## Rattus norvegicus Crystallin beta-gamma domain containing 3 (LOC100360726)

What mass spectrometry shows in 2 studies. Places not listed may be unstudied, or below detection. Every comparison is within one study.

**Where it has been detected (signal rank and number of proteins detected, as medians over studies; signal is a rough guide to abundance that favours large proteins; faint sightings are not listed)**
- spermatids | no. 260 of 4200 (1 study)
- spermatocytes | no. 270 of 4300 (1 study)
- cardiomyocytes | no. 1900 of 5500 (1 study)
- Sertoli cells | no. 1800 of 4400 (1 study)